# Bos taurus TMA7 (Translation machinery-associated protein 7)

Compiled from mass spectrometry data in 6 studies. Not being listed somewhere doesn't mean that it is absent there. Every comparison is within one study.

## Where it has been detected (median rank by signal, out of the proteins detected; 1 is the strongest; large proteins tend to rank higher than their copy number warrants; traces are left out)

myoblasts	no. 550 of 4800 (1 study)
MDBK cells	no. 1300 of 3100 (1 study)
MDBK cells (Bos taurus with Caprine alphaherpesvirus 1)	no. 1300 of 3100 (1 study)
cumulus cells	no. 1100 of 2100 (1 study)
endometrial epithelial cells	no. 1100 of 1700 (1 study)
rumen epithelium	no. 1800 of 3000 (1 study)

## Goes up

mechanical injury vs uninjured — culture medium of knee articular cartilage explants from 1-2-week-old calves — 2.5x (n=3)
injury plus cytokines vs untreated — culture medium of knee articular cartilage explants from 1-2-week-old calves — 2.3x (n=3)